Streptomyces coelicolor VOC domain-containing protein (SCO5398) [Q9L2C2]

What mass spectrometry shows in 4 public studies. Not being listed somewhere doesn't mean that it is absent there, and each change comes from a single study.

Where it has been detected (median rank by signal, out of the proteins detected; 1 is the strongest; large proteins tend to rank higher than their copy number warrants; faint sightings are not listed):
* cultured cells — rank 600 of 1900 (2 studies, 550 to 660)

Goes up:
* mycelium of Streptomyces coelicolor M1152 from batch fermentations | 65 h vs 33 h after inoculation (after vs before phosphate depletion) | 2.1-fold (n=3)
* Streptomyces coelicolor colonies grown on SFM agar | strain 2H1I vs wild type | 2-fold (n=3)
* Streptomyces coelicolor A3(2) scbA deletion strains grown on solid 79NG medium | atrA overexpression vs empty vector, both in scbA deletion strain, 27 h | 1.8-fold (n=3)